Title: Proteome of sorted blood reticulocytes from wild-type mice (Mus musculus), Vav1-Cre control cohort [1-222 of 2671]

Blood reticulocytes were sorted from wild-type mice used as controls for knockouts made with Vav1-Cre. Vav1-Cre deletes genes throughout the blood-forming system. Reticulocytes are newly enucleated red cells that still carry translation machinery.

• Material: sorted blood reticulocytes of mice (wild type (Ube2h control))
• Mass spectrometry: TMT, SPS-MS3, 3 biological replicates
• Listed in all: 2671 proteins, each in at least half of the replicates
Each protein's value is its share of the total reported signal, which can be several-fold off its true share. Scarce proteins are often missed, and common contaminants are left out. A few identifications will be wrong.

Symbol	Name	Abundance (%)
Hbb-b1	Hemoglobin subunit beta-1	1.8
Hba-a1	Alpha globin 1	1.7
Spta1	Spectrin alpha chain, erythrocytic 1	1.1
Hbb-bs	Beta-globin	0.89
Sptb	Spectrin beta chain	0.86
Eef2	Elongation factor 2	0.59
Ank1	Ankyrin-1	0.56
Tln1	Talin-1	0.54
Hbz	Hemoglobin subunit zeta	0.51
Ube2o	(E3-independent) E2 ubiquitin-conjugating enzyme UBE2O	0.47
Stip1	Stress-induced-phosphoprotein 1	0.43
Hsp90aa1	Heat shock protein HSP 90-alpha	0.4
Tfrc	Transferrin receptor protein 1	0.39
Eif3a	Eukaryotic translation initiation factor 3 subunit A	0.38
Cltc	Clathrin heavy chain	0.36
Slc4a1	Band 3 anion transport protein	0.35
Vars1	Valine--tRNA ligase	0.35
Hspa8	Heat shock cognate 71 kDa protein	0.35
Eif3c	Eukaryotic translation initiation factor 3 subunit C	0.32
Ca2	Carbonic anhydrase 2	0.32
Eef1a2	Elongation factor 1-alpha 2	0.31
Rps3a	Small ribosomal subunit protein eS1	0.31
Rpl3	Large ribosomal subunit protein uL3	0.29
Hspd1	60 kDa heat shock protein, mitochondrial	0.28
Prdx2	Peroxiredoxin-2	0.28
Fasn	Fatty acid synthase	0.27
Iars1	Isoleucine--tRNA ligase, cytoplasmic	0.27
Epb41	Protein 4.1	0.27
Cct5	T-complex protein 1 subunit epsilon	0.26
Mthfd1	C-1-tetrahydrofolate synthase, cytoplasmic	0.26
Vcp	Transitional endoplasmic reticulum ATPase	0.26
Nt5c3a	Cytosolic 5'-nucleotidase 3A	0.26
Atp5f1a	ATP synthase F(1) complex subunit alpha, mitochondrial	0.26
Xpo7	Exportin-7	0.25
Rnf213	E3 ubiquitin-protein ligase RNF213	0.25
Aars1	Alanine--tRNA ligase, cytoplasmic	0.24
Cad	Multifunctional protein CAD	0.24
Eef1a1	Elongation factor 1-alpha 1	0.24
Cct8	T-complex protein 1 subunit theta	0.23
Eprs1	Bifunctional glutamate/proline--tRNA ligase	0.23
Cat	Catalase	0.22
Hectd4	HECT domain E3 ubiquitin protein ligase 4	0.22
Flna	Filamin-A	0.22
Ubr4	E3 ubiquitin-protein ligase UBR4	0.22
Uba1	Ubiquitin-like modifier-activating enzyme 1	0.21
Cct3	T-complex protein 1 subunit gamma	0.21
Cct7	T-complex protein 1 subunit eta	0.21
Blvrb	Flavin reductase (NADPH)	0.2
Bpgm	Bisphosphoglycerate mutase	0.2
Epb42	Protein 4.2	0.2
Cct2	T-complex protein 1 subunit beta	0.2
Pa2g4	Proliferation-associated protein 2G4	0.2
Cct4	T-complex protein 1 subunit delta	0.2
Rpl4	Large ribosomal subunit protein uL4	0.2
Eef1g	Elongation factor 1-gamma	0.19
Lta4h	Leukotriene A-4 hydrolase	0.19
Eif3b	Eukaryotic translation initiation factor 3 subunit B	0.19
Rars1	Arginine--tRNA ligase, cytoplasmic	0.19
Hspa9	Stress-70 protein, mitochondrial	0.19
Rpl6	Large ribosomal subunit protein eL6	0.19
Rps4x	Small ribosomal subunit protein eS4	0.18
Eif4a1	Eukaryotic initiation factor 4A-I	0.18
Psmd1	26S proteasome non-ATPase regulatory subunit 1	0.18
Ap1b1	AP-1 complex subunit beta-1	0.18
Gda	Guanine deaminase	0.18
Ipo5	Importin-5	0.18
Dars1	Aspartate--tRNA ligase, cytoplasmic	0.18
Ywhae	14-3-3 protein epsilon	0.18
Vcl	Vinculin	0.18
Psmd3	26S proteasome non-ATPase regulatory subunit 3	0.18
Hars1	Histidine--tRNA ligase, cytoplasmic	0.18
Capn1	Calpain-1 catalytic subunit	0.18
Tuba4a	Tubulin alpha chain	0.18
Lars1	Leucine--tRNA ligase, cytoplasmic	0.17
Kars	Lysine--tRNA ligase	0.17
Tkt	Transketolase	0.17
Eif3e	Eukaryotic translation initiation factor 3 subunit E	0.17
Pabpc1	Polyadenylate-binding protein 1	0.17
Dnm2	Dynamin-2	0.17
Fech	Ferrochelatase, mitochondrial	0.17
Aldoa	Fructose-bisphosphate aldolase	0.17
Rps3	Small ribosomal subunit protein uS3	0.17
Gapdh	Glyceraldehyde-3-phosphate dehydrogenase	0.17
Rnf123	E3 ubiquitin-protein ligase RNF123	0.17
Cand1	Cullin-associated NEDD8-dissociated protein 1	0.16
Hspa4l	Heat shock 70 kDa protein 4L	0.16
Hspa4	Heat shock 70 kDa protein 4	0.16
Park7	Parkinson disease protein 7 homolog	0.16
Nsf	Vesicle-fusing ATPase	0.16
Gcn1	Stalled ribosome sensor GCN1	0.16
Rpl8	Large ribosomal subunit protein uL2	0.16
Herc1	HECT and RLD domain-containing E3 ubiquitin protein ligase family member 1	0.16
Smc2	Structural maintenance of chromosomes protein 2	0.16
Rps10	Small ribosomal subunit protein eS10	0.16
Add2	Beta-adducin	0.16
Gm20390	Nucleoside diphosphate kinase	0.16
Ap2a1	AP-2 complex subunit alpha-1	0.15
Rdx	Radixin	0.15
Usp15	Ubiquitin carboxyl-terminal hydrolase 15	0.15
Eif2a	Eukaryotic translation initiation factor 2A	0.15
Rrm1	Ribonucleoside-diphosphate reductase large subunit	0.15
Myh9	Myosin-9	0.15
Rpl24	Large ribosomal subunit protein eL24	0.15
Pgk1	Phosphoglycerate kinase 1	0.15
Tcp1	T-complex protein 1 subunit alpha	0.15
Tgm2	Protein-glutamine gamma-glutamyltransferase 2	0.15
Eno1	Alpha-enolase	0.15
Rpl29	Large ribosomal subunit protein eL29	0.15
Cpox	Oxygen-dependent coproporphyrinogen-III oxidase, mitochondrial	0.15
Mars1	Methionine--tRNA ligase, cytoplasmic	0.15
Hsp90b1	Endoplasmin	0.15
Hmbs	Porphobilinogen deaminase	0.15
Eif4g1	Eukaryotic translation initiation factor 4 gamma 1	0.15
Hspa5	Endoplasmic reticulum chaperone BiP	0.15
Acsl1	Long-chain-fatty-acid--CoA ligase 1	0.15
Hsp90ab1	Heat shock protein HSP 90-beta	0.15
Rpl7	Large ribosomal subunit protein uL30	0.15
Cfl1	Cofilin-1	0.15
Tf	Serotransferrin	0.14
Ddb1	DNA damage-binding protein 1	0.14
Rpl26	Large ribosomal subunit protein uL24	0.14
Ncapd2	Condensin complex subunit 1	0.14
Rangap1	Ran GTPase-activating protein 1	0.14
Rps12	40S ribosomal protein S12	0.14
Vps13c	Intermembrane lipid transfer protein VPS13C	0.14
Dpp3	Dipeptidyl peptidase 3	0.14
Rpsa	Small ribosomal subunit protein uS2	0.14
Gm45713	60S ribosomal protein L13a	0.14
Apeh	Acylamino-acid-releasing enzyme	0.14
Eif5a	Eukaryotic translation initiation factor 5A-1	0.14
Snca	Alpha-synuclein	0.14
Gapvd1	GTPase-activating protein and VPS9 domain-containing protein 1	0.14
Ppid	Peptidyl-prolyl cis-trans isomerase D	0.13
Atic	Bifunctional purine biosynthesis protein ATIC	0.13
Usp9x	Ubiquitin carboxyl-terminal hydrolase 9X	0.13
Fermt3	Fermitin family homolog 3	0.13
Ago2	Protein argonaute-2	0.13
Aco2	Aconitate hydratase, mitochondrial	0.13
Stmn1	Stathmin	0.13
Rps5	Small ribosomal subunit protein uS7	0.13
Xpo1	Exportin-1	0.13
Dhrs11	Dehydrogenase/reductase SDR family member 11	0.13
Tpp2	Tripeptidyl-peptidase 2	0.13
Selenbp1	Methanethiol oxidase	0.13
Ca1	Carbonic anhydrase 1	0.13
Eif3i	Eukaryotic translation initiation factor 3 subunit I	0.13
Add1	Alpha-adducin	0.13
Psmd12	26S proteasome non-ATPase regulatory subunit 12	0.13
Rpl10a	Ribosomal protein	0.13
Eef1b	Elongation factor 1-beta	0.13
Kpnb1	Importin subunit beta-1	0.13
Mpp1	55 kDa erythrocyte membrane protein	0.12
Hadha	Trifunctional enzyme subunit alpha, mitochondrial	0.12
Atp5po	ATP synthase peripheral stalk subunit OSCP, mitochondrial	0.12
Rpl31	Large ribosomal subunit protein eL31	0.12
Nars1	Asparagine--tRNA ligase, cytoplasmic	0.12
Cycs	Cytochrome c, somatic	0.12
Ogdh	2-oxoglutarate dehydrogenase complex component E1	0.12
Eif2s1	Eukaryotic translation initiation factor 2 subunit 1	0.12
Mapre1	Microtubule-associated protein RP/EB family member 1	0.12
Prep	Prolyl endopeptidase	0.12
Atp5f1b	ATP synthase F(1) complex catalytic subunit beta, mitochondrial	0.12
Gart	Trifunctional purine biosynthetic protein adenosine-3	0.12
Prxl2a	Peroxiredoxin-like 2 activated in M-CSF stimulated monocytes	0.12
Blmh	Bleomycin hydrolase	0.12
Qars1	Glutamine--tRNA ligase	0.12
Pabpc4	Polyadenylate-binding protein	0.12
Gdi2	Rab GDP dissociation inhibitor beta	0.12
Rpl17	Large ribosomal subunit protein uL22	0.12
Ube2l6	Ubiquitin/ISG15-conjugating enzyme E2 L6	0.12
Psmd14	26S proteasome non-ATPase regulatory subunit 14	0.12
Rps19	Small ribosomal subunit protein eS19	0.12
Rpl28	Large ribosomal subunit protein eL28	0.12
Ldha	L-lactate dehydrogenase	0.12
Cnot1	CCR4-NOT transcription complex subunit 1	0.12
Rps16	Small ribosomal subunit protein uS9	0.12
Psmd6	26S proteasome non-ATPase regulatory subunit 6	0.12
G6pdx	Glucose-6-phosphate 1-dehydrogenase X	0.12
Psmc1	26S proteasome regulatory subunit 4	0.12
Yars	Tyrosine--tRNA ligase	0.12
Pck2	Phosphoenolpyruvate carboxykinase (GTP)	0.11
Hsph1	Heat shock protein 105 kDa	0.11
Ezr	Ezrin	0.11
Rpl7a	Large ribosomal subunit protein eL8	0.11
Cct6b	T-complex protein 1 subunit zeta-2	0.11
Eif3l	Eukaryotic translation initiation factor 3 subunit L	0.11
Metap2	Methionine aminopeptidase 2	0.11
Serbp1	SERPINE1 mRNA-binding protein 1	0.11
Cast	Calpastatin	0.11
Huwe1	HECT-type E3 ubiquitin transferase	0.11
Uba7	Ubiquitin-like modifier-activating enzyme 7	0.11
Ola1	Obg-like ATPase 1	0.11
Pfkm	ATP-dependent 6-phosphofructokinase, muscle type	0.11
Sec14l2	SEC14-like protein 2	0.11
Ppp6r3	Serine/threonine-protein phosphatase 6 regulatory subunit 3	0.11
Pklr	Pyruvate kinase	0.11
Vdac1	Non-selective voltage-gated ion channel VDAC1	0.11
Pnp	Purine nucleoside phosphorylase	0.11
Abce1	ATP-binding cassette sub-family E member 1	0.11
Rps2	Small ribosomal subunit protein uS5	0.11
Ube2h	Ubiquitin-conjugating enzyme E2 H	0.11
Psmd2	26S proteasome non-ATPase regulatory subunit 2	0.11
Mdh2	Malate dehydrogenase, mitochondrial	0.11
Prdx1	Peroxiredoxin-1	0.11
Rps13	Small ribosomal subunit protein uS15	0.11
Eif2ak1	Eukaryotic translation initiation factor 2-alpha kinase 1	0.11
Synj1	Phosphoinositide 5-phosphatase	0.11
Taldo1	Transaldolase	0.11
Ppia	Peptidyl-prolyl cis-trans isomerase A	0.11
Hspe1	10 kDa heat shock protein, mitochondrial	0.11
Usp5	Ubiquitin carboxyl-terminal hydrolase 5	0.11
Paics	Bifunctional phosphoribosylaminoimidazole carboxylase/phosphoribosylaminoimidazole succinocarboxamide synthetase	0.11
Eif3m	Eukaryotic translation initiation factor 3 subunit M	0.1
Eif5b	Eukaryotic translation initiation factor 5B	0.1
Gspt1	Eukaryotic peptide chain release factor GTP-binding subunit ERF3A	0.1
Naa15	N-alpha-acetyltransferase 15, NatA auxiliary subunit	0.1
Prdx6	Peroxiredoxin-6	0.1
Bzw1	Basic leucine zipper and W2 domain-containing protein 1	0.1
Prkaa1	5'-AMP-activated protein kinase catalytic subunit alpha-1	0.1
Pdcd6ip	Programmed cell death 6-interacting protein	0.1
Rpl27	Large ribosomal subunit protein eL27	0.1
Phb2	Prohibitin-2	0.1

Hemoglobin chains, erythroid spectrin and ankyrin-1 lead, with band 3, bisphosphoglycerate mutase and peroxiredoxin-2 also prominent. The cytosolic 5'-nucleotidase NT5C3A, which clears RNA-derived nucleotides during red cell maturation, is well represented.